Title: Dymeclin (DYM) in Homo sapiens [Q7RTS9]

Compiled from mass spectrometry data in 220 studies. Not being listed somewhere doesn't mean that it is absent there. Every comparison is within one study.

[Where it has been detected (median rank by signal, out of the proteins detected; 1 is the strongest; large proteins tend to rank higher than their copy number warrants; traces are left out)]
  iPSC-derived dopaminergic neurons | rank 2200 of 8800 (1 study)
  articular chondrocytes | rank 2400 of 7200 (1 study)
  NCI-H660 cells | rank 2900 of 9500 (1 study)
  hepatocytes | rank 2200 of 5200 (2 studies, 1600 to 2900)
  bone marrow mesenchymal progenitor cells | rank 2100 of 3500 (1 study)
  LNCaP cells | rank 3200 of 7400 (2 studies, 3000 to 3300)
  nasal mucosa | rank 2400 of 4000 (1 study)
  jejunal enteroids | rank 3200 of 6700 (1 study)
  IMR-90 cells | rank 3400 of 7500 (1 study)
  limbal epithelial stem cells | rank 2600 of 4100 (1 study)
  cultured cancer cells | rank 3700 of 8300 (1 study)
  pleura | rank 3000 of 5500 (1 study)
  subcutaneous adipose tissue | rank 2500 of 3900 (1 study)
  exocrine pancreas | rank 3300 of 6700 (1 study)
  iPSC-derived endothelial cells | rank 3400 of 6700 (1 study)
  A673 cells | rank 3300 of 6300 (1 study)
  OCI-Ly1 cells | rank 3700 of 7900 (1 study)
  HEK293T cells | rank 3600 of 7500 (10 studies, middle half 3300 to 4300)
  glioma stem cells | rank 3900 of 8500 (2 studies, 2100 to 5700)
  kidney tubular epithelial cells | rank 4100 of 9200 (1 study)
  placenta barrier model | rank 3600 of 7000 (1 study)
  DU145 cells | rank 3300 of 6000 (1 study)
  colorectal cancer organoids | rank 3400 of 6400 (1 study)
  hepatic stellate cells | rank 3400 of 6400 (1 study)
  germinal vesicle oocytes | rank 3400 of 6000 (1 study)
  breast tumor | rank 3600 of 6700 (1 study)
  T47D cells | rank 3400 of 5900 (1 study)
  hESC-derived organoids | rank 3700 of 7200 (1 study)
  THP-1 cells | rank 3200 of 5300 (2 studies, 3100 to 3400)
  LNCaP AI cells | rank 3700 of 6700 (1 study)
  iPSC-derived microglia | rank 3700 of 6700 (2 studies, 3500 to 3900)
  MCF-7 cells | rank 3800 of 7200 (9 studies, middle half 2500 to 4400)
  SH-SY5Y cells | rank 4400 of 9400 (5 studies, 840 to 4700)
  melanoma cells | rank 3900 of 7400 (1 study)
  ME-1 cells | rank 3400 of 5800 (1 study)
  BT-474 cells | rank 3900 of 7300 (2 studies, 3100 to 4700)
  ARPE-19 cells | rank 4100 of 8300 (1 study)
  22Rv1 cells | rank 3700 of 6700 (3 studies, 3600 to 3900)
  HL-60 cells | rank 3400 of 5500 (2 studies, 3200 to 3600)
  SaOS-2 cells | rank 3800 of 7000 (1 study)
  HT-29 cells | rank 4300 of 8600 (2 studies, 2300 to 6300)
  Ramos cells | rank 3400 of 5400 (2 studies, 2400 to 4400)
  NALM-6 cells | rank 4200 of 8100 (1 study)
  HAP1 cells | rank 4400 of 8600 (3 studies, 4200 to 6400)
  MV4-11 cells | rank 3900 of 7000 (4 studies, 2600 to 4500)
  HUVEC | rank 4400 of 8500 (3 studies, 2900 to 5500)
  U937 cells | rank 3800 of 6400 (3 studies, 2400 to 4500)
  LP-1 cells | rank 4300 of 8100 (1 study)
  induced pluripotent stem cells | rank 4200 of 7800 (9 studies, middle half 3900 to 4600)
  NCI-H1568 cells | rank 4000 of 7200 (1 study)
  lymphoma cell lines | rank 4600 of 9100 (1 study)
  N/TERT-1 keratinocytes | rank 4000 of 6900 (1 study)
  A431 cells | rank 4300 of 8000 (2 studies, 3900 to 4700)
  PC-3 cells | rank 4600 of 9000 (1 study)
  JeKo-1 cells | rank 3600 of 5500 (1 study)
  dermal fibroblasts | rank 4100 of 7100 (2 studies, 2900 to 5400)
  MEL202 R625G-DEG cells | rank 4300 of 7900 (1 study)
  jejunal mucosa | rank 3900 of 6400 (1 study)
  jejunal enterocytes | rank 3900 of 6200 (1 study)
  Jurkat cells | rank 4300 of 7600 (6 studies, 1800 to 5500)
  Merkel cell carcinoma xenograft tumor (Homo sapiens with Mus musculus) | rank 5100 of 11000 (1 study)
  MEG-01 cells | rank 4200 of 7300 (2 studies, 3900 to 4500)
  valve interstitial cells | rank 4400 of 7600 (1 study)
  liver sinusoidal endothelial cells | rank 4100 of 6800 (1 study)
  MIA PaCa-2 cells | rank 4400 of 7800 (2 studies, 4100 to 4800)
  synovial membrane | rank 4200 of 7000 (1 study)
  Caco-2 cells | rank 4200 of 7100 (2 studies, 3500 to 5000)
  OPM-2 cells | rank 4500 of 8100 (1 study)
  trophectoderm-like cells | rank 4700 of 8600 (1 study)
  MM.1S cells | rank 4200 of 7100 (2 studies, 3900 to 4500)
  HaCaT cells | rank 4800 of 9000 (2 studies, 4600 to 5000)
  1321N1 cells | rank 5200 of 11000 (1 study)
  LS180 cells | rank 5300 of 11000 (1 study)
  HepG2 cells | rank 4600 of 8200 (5 studies, 2400 to 5700)
  iPSC-derived macrophages | rank 4800 of 9100 (1 study)
  HEK293 cells | rank 4700 of 8400 (10 studies, middle half 3900 to 5200)
  pancreatic islets | rank 4200 of 6900 (1 study)
  cancer-associated fibroblasts | rank 4200 of 6700 (2 studies, 3700 to 4600)
  adrenal gland | rank 4200 of 6900 (2 studies, 4100 to 4400)
  EOL-1 cells | rank 3900 of 5900 (1 study)
  MCF10A cells | rank 4700 of 8300 (2 studies, 3600 to 5700)
  foreskin fibroblasts | rank 4400 of 7200 (1 study)
  CD4+ T cells | rank 4500 of 7700 (2 studies, 4200 to 4900)
  mesangial cells | rank 4300 of 6800 (1 study)
  Huh7 cells | rank 5300 of 10000 (2 studies, 4000 to 6500)
  LX-2 cells | rank 4400 of 7300 (2 studies, 4200 to 4700)
  renal proximal tubular epithelial cells | rank 4200 of 6400 (1 study)
  prostate cancer cells | rank 5100 of 9600 (1 study)
  heart left ventricle | rank 4300 of 6800 (2 studies, 3400 to 5300)
  DLD-1 cells | rank 5100 of 9300 (2 studies, 3700 to 6400)
  testis | rank 4000 of 5700 (1 study)
  HT-1080 cells | rank 4900 of 8500 (2 studies, 4500 to 5300)
  TEX cells | rank 4300 of 6800 (1 study)
  K029A cells | rank 4300 of 6600 (1 study)
  2-cell embryo | rank 4100 of 6100 (1 study)
  KM12SM cells | rank 4400 of 6700 (1 study)
  renal proximal tubular epithelial cells (Homo sapiens with BK polyomavirus) | rank 4300 of 6400 (1 study)
  iPSC-derived astrocytes (Homo sapiens with JC polyomavirus) | rank 4600 of 7600 (1 study)
  blood outgrowth endothelial cells | rank 4900 of 8300 (1 study)
  D283 Med cells | rank 5200 of 9600 (1 study)
  differentiated neural progenitor cells | rank 4100 of 5900 (1 study)
  embryoid bodies | rank 4600 of 7200 (1 study)
  prostate cancer organoids | rank 4500 of 7100 (1 study)
  U1 cells (Homo sapiens with Human immunodeficiency virus 1) | rank 4300 of 6400 (1 study)
  SKM-1 cells | rank 4200 of 6000 (1 study)
  HEK293 Flp-In cells | rank 5000 of 8400 (1 study)
  dermal microvascular endothelial cells | rank 4400 of 6700 (2 studies, 4200 to 4700)
  SUM159PT cells | rank 4400 of 6400 (3 studies, 3500 to 4400)
  induced neurons | rank 5100 of 8700 (2 studies)
  brain endothelial cells | rank 5000 of 8500 (1 study)
  K562 cells | rank 4700 of 7500 (6 studies, 2000 to 5400)
  GP2d cells | rank 4300 of 6200 (1 study)
  aortic endothelial cells | rank 5100 of 8600 (1 study)
  mesenchymal stem cells | rank 4300 of 6300 (1 study)
  SW1463 cells | rank 5100 of 8600 (1 study)
  cancer cell lines | rank 4500 of 6600 (1 study)
  Calu-3 cells | rank 4700 of 7400 (1 study)
  A549-hACE2 cells (Homo sapiens with Severe acute respiratory syndrome coronavirus 2) | rank 4600 of 6700 (1 study)
  MDA-MB-468 cells | rank 5800 of 11000 (1 study)
  A549 cells | rank 5000 of 7700 (6 studies, 2800 to 6600)
  Calu-3 cells (Homo sapiens with Severe acute respiratory syndrome coronavirus 2) | rank 4900 of 7400 (2 studies, 4700 to 5000)
  RKO cells | rank 4900 of 7400 (1 study)
  thoracic aorta | rank 4700 of 6800 (1 study)
  lung endothelial cells | rank 5200 of 8500 (1 study)
  lentoid bodies | rank 5300 of 8700 (1 study)
  A549-hACE2 cells | rank 4700 of 6700 (1 study)
  embryonic stem cells | rank 5500 of 9300 (2 studies, 5200 to 5800)
  liver endothelial cells | rank 5200 of 8400 (1 study)
  U2OS cells | rank 5000 of 7700 (4 studies, 4000 to 7000)
  kidney endothelial cells | rank 5300 of 8500 (1 study)
  fibroblasts | rank 5000 of 7500 (2 studies, 4900 to 5000)
  Ewing sarcoma cells | rank 4900 of 7300 (1 study)
  fibroblasts (Homo sapiens with Murine respirovirus) | rank 4900 of 7300 (1 study)
  iPSC-derived retinal pigment epithelium | rank 5000 of 7600 (1 study)
  A375 cells | rank 5300 of 8500 (2 studies, 4700 to 5900)
  Caco-2 cells (Homo sapiens with Severe acute respiratory syndrome coronavirus 2) | rank 5000 of 7400 (1 study)
  NCI-H1975 cells | rank 5200 of 7900 (1 study)
  BLM cells | rank 5100 of 7700 (1 study)
  A2780 cells | rank 5000 of 7600 (2 studies, 5000 to 5100)
  OVCAR-3 cells | rank 5400 of 8700 (2 studies, 4400 to 6500)
  MDA-MB-231 cells | rank 5600 of 9400 (3 studies, 3600 to 6400)
  JJN-3 cells | rank 5400 of 8400 (1 study)
  SEM cells | rank 5300 of 8100 (1 study)
  microglia | rank 5000 of 7200 (1 study)
  cardiac endothelial cells | rank 5400 of 8400 (1 study)
  pancreatic tumor | rank 5400 of 8200 (2 studies, 5200 to 5500)
  head and neck squamous cell carcinoma tumor | rank 5700 of 9200 (1 study)
  COR-L24 cells | rank 5500 of 8500 (1 study)
  cholangiocytes | rank 5100 of 7500 (1 study)
  iPSC-derived cardiomyocytes | rank 5600 of 8800 (2 studies, 4100 to 7100)
  SK-MEL-2 cells | rank 5400 of 8000 (1 study)
  NCI-H2030 cells | rank 5400 of 7900 (1 study)
  HCT116 cells | rank 5700 of 8700 (5 studies, 3700 to 7200)
  HMy2.C1R cells | rank 5400 of 7700 (1 study)
  SK-MEL-147 cells | rank 5500 of 8000 (1 study)
  KYSE-270 cells | rank 5700 of 8300 (1 study)
  SNU-C5 cells (Homo sapiens with Escherichia coli) | rank 6000 of 9100 (1 study)
  A549 cells (Homo sapiens with Influenza A virus) | rank 6000 of 8600 (1 study)
  SK-MEL-28 cells | rank 6700 of 11000 (1 study)
  T-REx-293 cells | rank 6100 of 8900 (1 study)
  PSN1 cells | rank 6100 of 8900 (1 study)

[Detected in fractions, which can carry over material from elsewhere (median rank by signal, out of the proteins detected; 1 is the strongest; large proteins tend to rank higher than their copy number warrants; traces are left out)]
  glioblastoma cells, mitochondria-associated membranes | rank 850 of 7500 (1 study)
  MDA-MB-231 cells, membranes | rank 980 of 4300 (1 study)

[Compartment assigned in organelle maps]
  golgi apparatus | HEK293 cells
  cytosol | SGBS preadipocytes
  Golgi apparatus | iNeurons

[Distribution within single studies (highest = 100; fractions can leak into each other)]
  HCC1187 cells 100, LCC2 cells 80, BT-549 cells 69, MCF7 cells 62, down to HCC1937 cells 49
  foreskin fibroblasts 100, embryoid bodies 61, embryonic stem cells 49
  NALM-16 cells 100, NALL-1 cells 72, COG-LL-317 cells 71, MHH-CALL-2 cells 70, down to REH cells 42
  adipocytes 100, white adipose tissue 60, stromal vascular fraction 37
  NOMO-1 cells 100, K562 cells 53, MOLM-16 cells 29

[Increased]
  22Rv1 prostate cancer cells vs benign RWPE-1 cells, both in MEM — human 22Rv1 prostate cancer cells vs human RWPE-1 benign prostate epithelial cells — 2.4x (n=3)
  LPS (24 h) vs untreated — differentiated polarized monolayers of human ARPE-19 cells — 1.4x (n=3)
  triple-negative breast tumor vs matched adjacent non-tumor tissue — surgically resected breast tissue from patients with triple-negative breast cancer — 2.3x (n=9)
  differentiated cells vs stem cells — differentiated epithelial cells of human colon organoids grown in vitro vs stem cells of human colon organoids grown in vitro — 1.6x (n=3)
  covalent PIN1 inhibitor CL41 vs DMSO — cultured human cells — 1.5x (n=2)
  STM METTL3 inhibitor vs DMSO — secreted proteins in conditioned medium of cultured human cells — 1.8x (n=4)
  STM METTL3 inhibitor vs DMSO — cultured human cells — 1.3x (n=4)
  BRG1 knockout after 8 months vs early time point — human HCT116 colorectal cancer cells — 2x (n=2)
  FLAG-UPF3A overexpression vs wild type — human HEK293 cells — quantified only in UPF3A overexpression (n=4)
  MFN2-FLAG re-expression vs MFN2 knockout — human HEK293 cells — 1.5x (n=5)
  day 1 vs day 0 of neuronal differentiation — H9 human embryonic stem cells differentiating into induced neurons by NGN2 induction — 1.7x (n=2)
  day 2 vs day 0 of neuronal differentiation — H9 human embryonic stem cells differentiating into induced neurons by NGN2 induction — 1.8x (n=2)
  day 8 vs day 0 of neuronal differentiation — H9 human embryonic stem cells differentiating into induced neurons by NGN2 induction — 1.4x (n=2)
  day 10 vs day 0 of neuronal differentiation — H9 human embryonic stem cells differentiating into induced neurons by NGN2 induction — 1.3x (n=2)
  day 12 vs day 0 of neuronal differentiation — H9 human embryonic stem cells differentiating into induced neurons by NGN2 induction — 1.3x (n=2)
  differentiation day 4 (96 h) vs proliferating myoblasts (day -1) — immortalized human KM155C25 skeletal muscle satellite cells — 1.4x (n=3)
  hepatocellular carcinoma tumor vs adjacent non-tumor tissue — liver tissue from patients with hepatocellular carcinoma — 1.7x (n=124)
  JWJ-01-306 (5 days) vs DMSO — human pancreatic ductal adenocarcinoma cells — 2x (n=3)
  MPP8 knockout vs non-targeting control — human SK-N-BE2 neuroblastoma cells expressing Cas9 — quantified only in MPP8 knockout (n=3)

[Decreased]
  cortical organoids (BrainPhys medium) vs undifferentiated iPSCs — 10-week cortical organoids differentiated from human induced pluripotent stem cells vs human induced pluripotent stem cells (UCLiOO017-A-1 line) — 2.1x (n=3)
  ATP5PD knockout vs wild type — human HEK293T cells — 1.8x (n=3)
  day 14 of neuronal induction vs undifferentiated iPSCs — human iPSC-derived cells carrying doxycycline-inducible NGN2, cultured feeder-free — 2x (n=3)
  day 7 of differentiation vs day 0 iPSCs — human Ff-I01 iPSCs differentiated into hepatocyte-like cells in 2D culture — 1.5x (n=3)
  apical-out suspension culture vs Matrigel culture, both in differentiation medium for 6 days — human jejunal enteroids derived from adult stem cells — 2x (n=4)
  5 uM brequinar (24 h) vs DMSO — human PaTu-8988T pancreatic cancer cells — 1.4x (n=3)
  CTCF degradation by IAA (24 h) vs untreated — human SEM B-cell acute lymphoblastic leukemia cells carrying an auxin-inducible degron on CTCF — 1.4x (n=3)
  CTCF degradation by IAA (48 h) vs untreated — human SEM B-cell acute lymphoblastic leukemia cells carrying an auxin-inducible degron on CTCF — 1.4x (n=3)
  retinoic acid then retinoic acid plus TPA in 3% FBS for 6 days vs undifferentiated — human SH-SY5Y neuroblastoma cells — 1.5x (n=3)
  DON plus prostratin vs untreated — human U937 promonocytic cells — 1.4x (n=3)

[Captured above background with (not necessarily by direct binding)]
  E273T envelope pull-down vs control pull-down — anti-FLAG pull-downs from human HaCaT keratinocytes expressing FLAG-tagged dengue virus envelope protein — 6.1x (n=3)
  wild-type GCase pull-down vs empty vector control — anti-FLAG pull-downs from human Flp-In T-REx HEK293 cells inducibly expressing V5-FLAG-tagged GCase or empty vector — 4x (n=2)
  E326K GCase pull-down vs empty vector control — anti-FLAG pull-downs from human Flp-In T-REx HEK293 cells inducibly expressing V5-FLAG-tagged GCase or empty vector — 4.6x (n=2)
  STIM1-GFP pull-down vs GFP alone — anti-GFP pull-downs from whole cell lysates of human HEK293 cells — quantified only in WCL STIM1-GFP (n=3)
  Rab27a-APEX2 pull-down vs NES-APEX2 pull-down — streptavidin pull-downs of biotinylated proteins from human umbilical vein endothelial cells (HUVEC) — 3.3x (n=3)
  Rab3b-APEX2 pull-down vs NES-APEX2 pull-down — streptavidin pull-downs of biotinylated proteins from human umbilical vein endothelial cells (HUVEC) — 8.7x (n=3)

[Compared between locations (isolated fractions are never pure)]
  primary adipocytes vs stromal vascular fraction — Homo sapiens — 2.7x higher (n=7)
  foreskin fibroblasts vs HS980 embryonic stem cells — Homo sapiens — 2x higher (n=3)
  liver sinusoidal endothelial cells vs hepatocytes — Homo sapiens — 2.7x lower (n=3)
  nucleus vs whole cell input — human neural stem cells — 1.5x lower (n=4)
  nucleus vs cytosol — human neural stem cells — 2x lower (n=4)
  whole adipose tissue vs stromal vascular fraction — Homo sapiens — 1.7x higher (n=7)